Title: OASB (Cysteine synthase, chloroplastic/chromoplastic) in Arabidopsis thaliana

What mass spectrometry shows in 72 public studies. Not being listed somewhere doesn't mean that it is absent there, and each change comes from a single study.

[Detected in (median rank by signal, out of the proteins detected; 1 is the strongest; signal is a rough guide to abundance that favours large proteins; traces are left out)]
  whole plant	#200 of 4600 (5 studies, 140 to 530)
  leaf epidermis	#180 of 3700 (1 study)
  seedling (Arabidopsis thaliana with Actinacidiphila cocklensis)	#170 of 2400 (1 study)
  cell suspension culture	#250 of 4800 (1 study)
  leaf epidermis (Arabidopsis thaliana with Fusarium graminearum)	#230 of 3600 (1 study)
  leaf	#180 of 2100 (17 studies, middle half 130 to 190)
  seedling (Arabidopsis thaliana with Actinacidiphila bryophytorum)	#190 of 2400 (1 study)
  seedling	#270 of 3800 (19 studies, middle half 220 to 490)
  rosette	#230 of 2500 (5 studies, 63 to 300)
  shoot	#370 of 4100 (6 studies, 85 to 900)
  seed	#590 of 4600 (2 studies, 530 to 650)
  cultured cells	#670 of 3500 (3 studies, 170 to 840)
  root	#800 of 4800 (7 studies, 230 to 2500)
  dry seed	#1300 of 2800 (1 study)

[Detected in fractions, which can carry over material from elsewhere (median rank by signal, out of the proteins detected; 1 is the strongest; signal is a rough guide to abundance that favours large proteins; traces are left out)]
  leaf, ammonium sulfate fraction	#37 of 1300 (1 study)
  cotyledon, soluble fraction	#110 of 1800 (1 study)
  leaf, chloroplasts	#100 of 1400 (1 study)
  leaf apoplast, apoplastic fluid	#160 of 1800 (1 study)
  leaf apoplast, apoplastic fluid (Arabidopsis thaliana with Albugo laibachii)	#200 of 2000 (1 study)
  leaf, apoplastic fluid	#170 of 1300 (1 study)
  cell suspension culture, soluble fraction	#390 of 6000 (1 study)
  hypocotyl, cytosol	#340 of 2900 (1 study)
  leaf apoplast, apoplastic fluid (Arabidopsis thaliana with Albugo candida)	#330 of 2000 (1 study)
  leaf, membranes	#570 of 2600 (1 study)
  shoot, thylakoids	#580 of 2600 (1 study)
  leaf, cell wall	#600 of 2300 (1 study)
  seed, monosomes	#1500 of 6300 (1 study)

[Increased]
  seeds of Arabidopsis thaliana Col-0 | 72 h vs 48 h after imbibition | 1.7x (n=3)
  whole seedlings of Arabidopsis thaliana Col-0 grown 3 days in the dark | 24 h white light vs 0 h (etiolated) | 1.9x (n=3)
  whole seedlings of Arabidopsis thaliana Col-0 grown 3 days in the dark | 48 h white light vs 0 h (etiolated) | 2.7x (n=3)
  whole seedlings of Arabidopsis thaliana Col-0 grown 3 days in the dark | 72 h white light vs 0 h (etiolated) | 3.3x (n=3)
  whole seedlings of Arabidopsis thaliana Col-0 grown 3 days in the dark | 96 h white light vs 0 h (etiolated) | 3.6x (n=3)

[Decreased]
  Arabidopsis thaliana suspension cell cultures | phosphate vs phosphate-starved | 1.7x (n=4)
  rosette leaves of Arabidopsis thaliana Col-0 plants | combined high light and chilling stress (72 h) vs control conditions, in Col-0 | 1.5x (n=3)
  rosette leaves of hydroponically grown Arabidopsis thaliana Col-0 plants | iron deficiency vs control | 1.7x (n=4)
  rosette leaves of hydroponically grown Arabidopsis thaliana Col-0 plants | simultaneous copper and iron deficiency vs control | 1.7x (n=4)
  leaves of 28-day-old Arabidopsis thaliana plants | pNHP1 line vs wild type | 1.5x (n=3)
  leaves of 28-day-old Arabidopsis thaliana plants | pNHP2 line vs wild type | 1.5x (n=3)
  3-day-old Arabidopsis thaliana seedlings | bpg2 mutant with heterozygous uS10c deletion vs wild type | 1.8x (n=3)
  6-day-old Arabidopsis thaliana Col-0 seedlings | lincomycin vs untreated, in Col-0 | 2.9x (n=3)
  6-day-old Arabidopsis thaliana gun1-102 mutant seedlings | lincomycin vs untreated, in gun1-102 mutant | 2.3x (n=3)
  whole Arabidopsis thaliana plants | var1-1 mutant vs wild type, under cold stress at 12 °C | 2.3x (n=3)
  Arabidopsis thaliana plants | nitrogen starvation vs control with nitrogen, in atg5 knockout | 1.6x (n=4)

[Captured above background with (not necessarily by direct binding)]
  anti-GFP pull-downs from three-week-old Arabidopsis thaliana plants | SWP73A-YFP pull-down vs YFP-only control | 2.7x (n=6)
  anti-GFP pull-downs from three-week-old Arabidopsis thaliana plants | SWP73B-YFP pull-down vs YFP-only control | 2.7x (n=6)
  streptavidin pull-downs of biotinylated proteins from Arabidopsis thaliana seedlings | Turbo-FMT pull-down vs Turbo-YFP pull-down | quantified only in Turbo-FMT (n=3)